Title: AMP deaminase (ada1), Schizosaccharomyces pombe [P50998]

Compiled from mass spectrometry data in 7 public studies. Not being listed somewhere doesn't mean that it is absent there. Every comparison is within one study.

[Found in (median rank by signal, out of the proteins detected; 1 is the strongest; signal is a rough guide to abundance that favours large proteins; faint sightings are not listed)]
- cultured cells	rank 820 of 2400 (4 studies, 540 to 1200)

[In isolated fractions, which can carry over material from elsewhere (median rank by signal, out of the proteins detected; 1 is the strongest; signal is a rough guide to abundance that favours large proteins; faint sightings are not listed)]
- cultured cells, culture medium	rank 440 of 2800 (1 study)

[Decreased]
- phosphate-free medium for 24 h vs before starvation — Schizosaccharomyces pombe whole-cell lysates — 2.5-fold
- phosphate starvation for 12 h vs phosphate-replete medium — culture medium of Schizosaccharomyces pombe cells grown in defined synthetic medium for 12 h — 2.2-fold (n=3)

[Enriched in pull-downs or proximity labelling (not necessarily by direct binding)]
- Hap2-GFP pull-down vs untagged control — anti-GFP pull-downs from fission yeast cells — 3-fold (n=3)